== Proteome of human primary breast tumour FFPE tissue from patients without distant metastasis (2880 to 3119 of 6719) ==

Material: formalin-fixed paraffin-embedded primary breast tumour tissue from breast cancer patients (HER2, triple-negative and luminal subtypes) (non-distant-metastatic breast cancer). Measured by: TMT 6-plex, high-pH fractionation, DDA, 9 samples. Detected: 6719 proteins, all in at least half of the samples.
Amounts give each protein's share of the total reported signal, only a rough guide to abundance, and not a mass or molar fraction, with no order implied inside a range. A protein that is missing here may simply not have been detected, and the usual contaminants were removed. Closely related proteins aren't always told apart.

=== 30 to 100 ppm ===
  Aladin (AAAS) [Q9NRG9]
  Target of Nesh-SH3 (ABI3BP) [D3YTG3]
  Acyl-CoA dehydrogenase family member 10 (ACAD10) [Q6JQN1]
  Isobutyryl-CoA dehydrogenase, mitochondrial (ACAD8) [Q9UKU7]
  1-acyl-sn-glycerol-3-phosphate acyltransferase alpha (AGPAT1) [Q99943]
  A-kinase anchor protein 9 (AKAP9) [Q99996]
  RAC-beta serine/threonine-protein kinase (AKT2) [P31751]
  Polyunsaturated fatty acid 5-lipoxygenase (ALOX5) [P09917]
  tRNA endonuclease ANKZF1 (ANKZF1) [Q9H8Y5]
  Acidic leucine-rich nuclear phosphoprotein 32 family member E (ANP32E) [Q9BTT0]
  AP-1 complex subunit gamma-like 2 (AP1G2) [O75843]
  DCC-interacting protein 13-beta (APPL2) [Q8NEU8]
  Armadillo repeat-containing protein 1 (ARMC1) [Q9NVT9]
  Armadillo repeat-containing protein 8 (ARMC8) [Q8IUR7]
  Armadillo repeat-containing X-linked protein 2 (ARMCX2) [Q7L311]
  Armadillo-like helical domain-containing protein 3 (ARMH3) [Q5T2E6]
  Asparagine synthetase [glutamine-hydrolyzing] (ASNS) [P08243]
  V-type proton ATPase subunit G 1 (ATP6V1G1) [O75348]
  BRISC and BRCA1-A complex member 1 (BABAM1) [Q9NWV8]
  Barrier-to-autointegration factor (BANF1) [O75531]
  Pre-mRNA-splicing factor SPF27 (BCAS2) [O75934]
  BH3-interacting domain death agonist (BID) [P55957]
  Biogenesis of lysosome-related organelles complex 1 subunit 3 (BLOC1S3) [Q6QNY0]
  Bisphosphoglycerate mutase (BPGM) [P07738]
  Bone marrow stromal antigen 2 (BST2) [Q10589]
  Uncharacterized protein C1orf198 (C1orf198) [Q9H425]
  Complement C1q subcomponent subunit C (C1QC) [P02747]
  Calmodulin-regulated spectrin-associated protein 3 (CAMSAP3) [Q9P1Y5]
  Caspase-4 (CASP4) [P49662]
  Coiled-coil domain-containing protein 50 (CCDC50) [Q8IVM0]
  Cell division cycle protein 27 homolog (CDC27) [P30260]
  Cyclin-dependent kinase 9 (CDK9) [P50750]
  Ceramide synthase 2 (CERS2) [Q96G23]
  Charged multivesicular body protein 2b (CHMP2B) [Q9UQN3]
  Charged multivesicular body protein 5 (CHMP5) [Q9NZZ3]
  Calmin (CLMN) [Q96JQ2]
  Citramalyl-CoA lyase, mitochondrial (CLYBL) [Q8N0X4]
  CCR4-NOT transcription complex subunit 3 (CNOT3) [O75175]
  CCR4-NOT transcription complex subunit 9 (CNOT9) [Q92600]
  Collagen alpha-2(IV) chain (COL4A2) [P08572]
  Protein COMMD3-BMI1 (COMMD3-BMI1) [R4GMX3]
  COMM domain-containing protein 5 (COMMD5) [Q9GZQ3]
  Cytochrome c oxidase subunit 7A2-like, mitochondrial (COX7A2L) [O14548]
  cTAGE family member 5 (CTAGE5) [G3V599]
  CTP synthase 1 (CTPS1) [P17812]
  Spliceosome-associated protein CWC15 homolog (CWC15) [Q9P013]
  NADPH oxidase 2 (CYBB) [P04839]
  Cytoglobin (CYGB) [Q8WWM9]
  DDB1- and CUL4-associated factor 7 (DCAF7) [P61962]
  Probable ATP-dependent RNA helicase DDX56 (DDX56) [Q9NY93]
  Differentially expressed in FDCP 6 homolog (DEF6) [Q9H4E7]
  DNA fragmentation factor subunit alpha (DFFA) [O00273]
  Diacylglycerol kinase alpha (DGKA) [P23743]
  Pre-mRNA-splicing factor ATP-dependent RNA helicase DHX16 (DHX16) [O60231]
  Exosome complex exonuclease RRP44 (DIS3) [Q9Y2L1]
  Disks large homolog 1 (DLG1) [Q12959]
  Dynein light chain 1, cytoplasmic (DYNLL1) [P63167]
  Elongation factor 1-alpha 2 (EEF1A2) [Q05639]
  EGF-containing fibulin-like extracellular matrix protein 2 (EFEMP2) [O95967]
  ER membrane protein complex subunit 10 (EMC10) [M0R2A0]
  EPM2A-interacting protein 1 (EPM2AIP1) [Q7L775]
  Epidermal growth factor receptor kinase substrate 8 (EPS8) [Q12929]
  Ergosterol biosynthetic protein 28 homolog (ERG28) [Q9UKR5]
  Exocyst complex component 7 (EXOC7) [Q9UPT5]
  Exosome complex component RRP4 (EXOSC2) [Q13868]
  Fatty-acid amide hydrolase 1 (FAAH) [O00519]
  Oxaloacetate tautomerase FAHD2A, mitochondrial (FAHD2A) [Q96GK7]
  Protein NOXP20 (FAM114A1) [Q8IWE2]
  F-box only protein 22 (FBXO22) [Q8NEZ5]
  High affinity immunoglobulin epsilon receptor subunit gamma (FCER1G) [P30273]
  FHF complex subunit HOOK interacting protein 2A (FHIP2A) [Q5W0V3]
  FLYWCH family member 2 (FLYWCH2) [I3L1Y9]
  Alpha-(1,6)-fucosyltransferase (FUT8) [Q9BYC5]
  ADP-ribosylation factor-binding protein GGA1 (GGA1) [Q9UJY5]
  GTPase IMAP family member 5 (GIMAP5) [A0A087WTJ2]
  Glycolipid transfer protein (GLTP) [Q9NZD2]
  Guanine nucleotide-binding protein G(i) subunit alpha-3 (GNAI3) [P08754]
  Gephyrin (GPHN) [Q9NQX3]
  Transcription initiation factor IIA subunit 2 (GTF2A2) [P52657]
  3-hydroxyanthranilate 3,4-dioxygenase (HAAO) [P46952]
  Probable E3 ubiquitin-protein ligase HERC4 (HERC4) [Q5GLZ8]
  HLA class II histocompatibility antigen, DQ alpha 1 chain (HLA-DQA1) [P01909]
  Porphobilinogen deaminase (HMBS) [P08397]
  Estradiol 17-beta-dehydrogenase 11 (HSD17B11) [Q8NBQ5]
  Dynein axonemal assembly factor 10 (HZGJ) [Q86YQ0]
  Interferon-induced transmembrane protein 3 (IFITM3) [Q01628]
  Protein IGHV3-49 (IGHV3-49) [A0A087WU91]
  Immunoglobulin lambda variable 4-69 (IGLV4-69) [A0A075B6H9]
  Type II inositol 3,4-bisphosphate 4-phosphatase (INPP4B) [E7EQN9]
  Integrator complex subunit 3 (INTS3) [Q68E01]
  Protein IWS1 homolog (IWS1) [Q96ST2]
  Alpha-ketoglutarate dehydrogenase component 4 (KGD4) [P82909]
  KH domain-containing, RNA-binding, signal transduction-associated protein 3 (KHDRBS3) [O75525]
  WASH complex subunit 7 (KIAA1033) [A0A087X256]
  Kinesin-like protein KIF1C (KIF1C) [O43896]
  KIF-binding protein (KIFBP) [Q96EK5]
  Kinesin light chain 2 (KLC2) [Q9H0B6]
  Kynurenine 3-monooxygenase (KMO) [O15229]
  Importin subunit alpha-1 (KPNA2) [P52292]
  Lipopolysaccharide-binding protein (LBP) [P18428]
  Lethal(2) giant larvae protein homolog 1 (LLGL1) [Q15334]
  Lysophosphatidylcholine acyltransferase 2 (LPCAT2) [Q7L5N7]
  Protein LSM14 homolog A (LSM14A) [Q8ND56]
  MAP1 light chain LC2 (MAP1A) [E9PGC8]
  Myoglobin (MB) [P02144]
  Malignant T-cell-amplified sequence 1 (MCTS1) [Q9ULC4]
  Major facilitator superfamily domain-containing protein 10 (MFSD10) [Q14728]
  Malonyl-CoA decarboxylase, mitochondrial (MLYCD) [O95822]
  Mannose-6-phosphate isomerase (MPI) [P34949]
  Large ribosomal subunit protein bL21m (MRPL21) [Q7Z2W9]
  Large ribosomal subunit protein mL46 (MRPL46) [Q9H2W6]
  Small ribosomal subunit protein bS16m (MRPS16) [Q9Y3D3]
  Large ribosomal subunit protein mL65 (MRPS30) [Q9NP92]
  Small ribosomal subunit protein mS35 (MRPS35) [P82673]
  Macrophage scavenger receptor types I and II (MSR1) [B4DDJ5]
  Myotrophin (MTPN) [P58546]
  Mucin-like protein 1 (MUCL1) [Q96DR8]
  Myeloid-associated differentiation marker (MYADM) [Q96S97]
  Unconventional myosin-Ie (MYO1E) [Q12965]
  Unconventional myosin-Vb (MYO5B) [Q9ULV0]
  Gamma-soluble NSF attachment protein (NAPG) [Q99747]
  ATP-dependent (S)-NAD(P)H-hydrate dehydratase (NAXD) [Q8IW45]
  Neurobeachin-like protein 2 (NBEAL2) [Q6ZNJ1]
  Nuclear cap-binding protein subunit 3 (NCBP3) [Q53F19]
  Neutral cholesterol ester hydrolase 1 (NCEH1) [Q6PIU2]
  Putative neutrophil cytosol factor 1B (NCF1B) [A6NI72]
  NADH dehydrogenase [ubiquinone] 1 alpha subcomplex subunit 12 (NDUFA12) [Q9UI09]
  NADH dehydrogenase [ubiquinone] 1 subunit C2 (NDUFC2) [O95298]
  E3 ubiquitin-protein ligase NEDD4-like (NEDD4L) [Q96PU5]
  Neurofibromin (NF1) [P21359]
  Nucleoside diphosphate kinase A (NME1) [P15531]
  NmrA-like family domain-containing protein 1 (NMRAL1) [Q9HBL8]
  Nucleolar protein 16 (NOP16) [A0A087X2G6]
  5'-nucleotidase (NT5E) [P21589]
  Protein N-terminal asparagine amidohydrolase (NTAN1) [Q96AB6]
  Tudor-interacting repair regulator protein (NUDT16L1) [Q9BRJ7]
  Diphosphoinositol polyphosphate phosphohydrolase 1 (NUDT3) [O95989]
  Diphosphoinositol polyphosphate phosphohydrolase 2 (NUDT4) [Q9NZJ9]
  Protein numb homolog (NUMB) [P49757]
  Nuclear pore complex protein Nup214 (NUP214) [P35658]
  Nuclear pore complex protein Nup85 (NUP85) [Q9BW27]
  Nuclear transport factor 2 (NUTF2) [P61970]
  2'-5'-oligoadenylate synthase-like protein (OASL) [Q15646]
  Opioid growth factor receptor (OGFR) [Q9NZT2]
  ORM1-like protein 3 (ORMDL3) [Q8N138]
  Oxysterol-binding protein-related protein 1 (OSBPL1A) [Q9BXW6]
  4'-phosphopantetheine phosphatase (PANK4) [Q9NVE7]
  Poly(A) polymerase alpha (PAPOLA) [P51003]
  [Pyruvate dehydrogenase (acetyl-transferring)] kinase isozyme 1, mitochondrial (PDK1) [Q15118]
  PDZ and LIM domain protein 3 (PDLIM3) [Q53GG5]
  [Pyruvate dehydrogenase [acetyl-transferring]]-phosphatase 1, mitochondrial (PDP1) [Q9P0J1]
  Peroxisomal biogenesis factor 19 (PEX19) [P40855]
  Pleckstrin homology-like domain family B member 1 (PHLDB1) [Q86UU1]
  PRKCA-binding protein (PICK1) [Q9NRD5]
  Phosphatidylinositol 4-phosphate 3-kinase C2 domain-containing subunit alpha (PIK3C2A) [O00443]
  Phosphatidylinositol 3-kinase catalytic subunit type 3 (PIK3C3) [Q8NEB9]
  Plakophilin-2 (PKP2) [Q99959]
  Perilipin-2 (PLIN2) [Q99541]
  Phospholipid transfer protein (PLTP) [P55058]
  Podocan (PODN) [Q7Z5L7]
  DNA-directed RNA polymerase I subunit RPA1 (POLR1A) [O95602]
  Amidophosphoribosyltransferase (PPAT) [Q06203]
  Liprin-alpha-1 (PPFIA1) [Q13136]
  Liprin-beta-1 (PPFIBP1) [Q86W92]
  Protein phosphatase 1 regulatory subunit 12C (PPP1R12C) [Q9BZL4]
  Protein phosphatase inhibitor 2 (PPP1R2) [P41236]
  Proteasome activator complex subunit 4 (PSME4) [Q14997]
  Prostaglandin G/H synthase 1 (PTGS1) [P23219]
  Phosphatidylglycerophosphatase and protein-tyrosine phosphatase 1 (PTPMT1) [Q8WUK0]
  Peroxisomal membrane protein 4 (PXMP4) [Q9Y6I8]
  Rab11 family-interacting protein 5 (RAB11FIP5) [Q9BXF6]
  Ras-related protein Rab-23 (RAB23) [Q9ULC3]
  Ras-related protein Rab-9A (RAB9A) [P51151]
  Reticulocalbin-2 (RCN2) [Q14257]
  Retinol dehydrogenase 13 (RDH13) [Q8NBN7]
  Proto-oncogene c-Rel (REL) [Q04864]
  N-acylglucosamine 2-epimerase (RENBP) [P51606]
  Protein RER1 (RER1) [Q9P0H9]
  Oligoribonuclease, mitochondrial (REXO2) [Q9Y3B8]
  Raftlin (RFTN1) [Q14699]
  60S ribosomal protein L22-like 1 (RPL22L1) [H0Y8C2]
  Ribosomal protein uL30-like (RPL7L1) [Q6DKI1]
  Ribosomal protein S6 kinase alpha-4 (RPS6KA4) [O75676]
  Protein S100-A16 (S100A16) [Q96FQ6]
  Protein SCO1 homolog, mitochondrial (SCO1) [O75880]
  Protein SCO2 homolog, mitochondrial (SCO2) [O43819]
  Serine dehydratase-like (SDSL) [Q96GA7]
  Protein transport protein Sec24B (SEC24B) [O95487]
  Septin-1 (SEPT1) [J3KNL2]
  HCG2002594, isoform CRA_c (SEPT5) [G3XAH0]
  Splicing factor 3B subunit 6 (SF3B6) [Q9Y3B4]
  Sedoheptulokinase (SHPK) [Q9UHJ6]
  Paired amphipathic helix protein Sin3a (SIN3A) [Q96ST3]
  Signal-induced proliferation-associated protein 1 (SIPA1) [Q96FS4]
  Neutral amino acid transporter B(0) (SLC1A5) [Q15758]
  Solute carrier family 38 member 10 (SLC38A10) [Q9HBR0]
  Zinc transporter ZIP11 (SLC39A11) [Q8N1S5]
  SWI/SNF-related matrix-associated actin-dependent regulator of chromatin subfamily A member 2 (SMARCA2) [P51531]
  Structural maintenance of chromosomes flexible hinge domain-containing protein 1 (SMCHD1) [A6NHR9]
  Serine/threonine-protein kinase SMG1 (SMG1) [Q96Q15]
  Gamma-synuclein (SNCG) [O76070]
  Sorbin and SH3 domain-containing protein 2 (SORBS2) [O94875]
  Leukosialin (SPN) [P16150]
  Signal transducing adapter molecule 1 (STAM) [Q92783]
  Serine/threonine-protein kinase 38 (STK38) [Q15208]
  Syntaxin-6 (STX6) [O43752]
  Protein SGT1 homolog (SUGT1) [Q9Y2Z0]
  ATP-dependent RNA helicase SUPV3L1, mitochondrial (SUPV3L1) [Q8IYB8]
  Synaptotagmin-like protein 1 (SYTL1) [Q8IYJ3]
  E3 ubiquitin-protein ligase synoviolin (SYVN1) [Q86TM6]
  Tapasin-related protein (TAPBPL) [Q9BX59]
  TBC1 domain family member 17 (TBC1D17) [Q9HA65]
  Tubulin-specific chaperone C (TBCC) [Q15814]
  Transcription factor AP-2 alpha (Activating enhancer binding protein 2 alpha), isoform CRA_c (TFAP2A) [Q96SH1]
  Thrombospondin-3 (THBS3) [P49746]
  THO complex subunit 2 (THOC2) [Q8NI27]
  Translation machinery-associated protein 7 (TMA7) [Q9Y2S6]
  Transmembrane emp24 domain-containing protein 5 (TMED5) [Q9Y3A6]
  Transmembrane protein 65 (TMEM65) [Q6PI78]
  Mitochondrial import receptor subunit TOM5 homolog (TOMM5) [F8W8Z9]
  Tropomyosin beta chain (TPM2) [Q5TCU3]
  Tubulin polymerization-promoting protein family member 3 (TPPP3) [Q9BW30]
  Tumor necrosis factor receptor type 1-associated DEATH domain protein (TRADD) [Q15628]
  Triple QxxK/R motif-containing protein (TRIQK) [Q629K1]
  Transient receptor potential cation channel subfamily M member 4 (TRPM4) [Q8TD43]
  Tetratricopeptide repeat protein 38 (TTC38) [Q5R3I4]
  Gamma-tubulin complex component 3 (TUBGCP3) [Q96CW5]
  Ubiquitin-conjugating enzyme E2 variant 2 (UBE2V2) [Q15819]
  Ubiquitin domain-containing protein UBFD1 (UBFD1) [O14562]
  Regulator of nonsense transcripts 2 (UPF2) [Q9HAU5]
  Vacuolar protein sorting-associated protein 28 homolog (VPS28) [Q9UK41]
  V-set domain-containing T-cell activation inhibitor 1 (VTCN1) [Q5T2L0]
  Methylosome protein WDR77 (WDR77) [Q9BQA1]
  WD repeat-containing protein 91 (WDR91) [A4D1P6]
  ATPase WRNIP1 (WRNIP1) [Q96S55]
  Xaa-Pro aminopeptidase 3 (XPNPEP3) [Q9NQH7]
  ATP-dependent zinc metalloprotease YME1L1 (YME1L1) [Q96TA2]
  Zinc finger CCCH domain-containing protein 11A (ZC3H11A) [O75152]
  Zinc finger CCCH domain-containing protein 14 (ZC3H14) [Q6PJT7]
  Zinc finger CCCH domain-containing protein 4 (ZC3H4) [Q9UPT8]